== Top2 (DNA topoisomerase 2), Drosophila melanogaster ==

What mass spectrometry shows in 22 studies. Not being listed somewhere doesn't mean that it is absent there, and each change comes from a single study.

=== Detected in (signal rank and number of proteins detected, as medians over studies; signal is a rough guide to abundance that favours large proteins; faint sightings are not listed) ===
- S2R+ cells; rank 530 of 4200 (1 study)
- S2 cells; rank 300 of 1400 (1 study)
- S2 cells (Drosophila melanogaster with Cricket paralysis virus); rank 330 of 1400 (1 study)
- head; rank 800 of 4600 (4 studies, 310 to 1400)
- embryo; rank 540 of 1600 (1 study)
- prepupa; rank 1200 of 6900 (1 study)
- trachea; rank 460 of 700 (1 study)
- testis; rank 1400 of 5700 (1 study)
- larva; rank 1500 of 5100 (2 studies, 1300 to 1600)
- midgut; rank 910 of 1900 (2 studies, 820 to 990)
- preblastoderm embryo extract; rank 1000 of 2500 (1 study)
- male accessory gland; rank 990 of 1600 (1 study)
- whole body; rank 2000 of 4900 (2 studies, 1100 to 2800)

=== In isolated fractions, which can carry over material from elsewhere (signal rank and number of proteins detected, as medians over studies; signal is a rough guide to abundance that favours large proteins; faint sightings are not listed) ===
- embryo, nuclear matrix; rank 10 of 1300 (1 study)
- ovarian somatic cells, chromatin; rank 25 of 690 (1 study)
- embryo, nucleus; rank 110 of 3600 (1 study)
- Kc167 cells, nucleus; rank 130 of 3600 (1 study)
- L2-4 cells, final pellet; rank 120 of 3300 (1 study)
- L2-4 cells, chromatin; rank 340 of 3400 (1 study)
- S2 cells, lipid droplets; rank 400 of 4100 (1 study)
- L2-4 cells, soluble nuclear extract; rank 420 of 3800 (1 study)
- L2-4 cells, cytoplasm; rank 780 of 3300 (1 study)

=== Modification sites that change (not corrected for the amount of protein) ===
- K1077 SUMOylation (diGly remnant on lysine) (P15348): 6xHis-SUMO-TR pull-down vs wild-type control pull-down — ovaries of adult Drosophila melanogaster, Ni-affinity purified and K-GG enriched — quantified only in His-SUMO (n=3)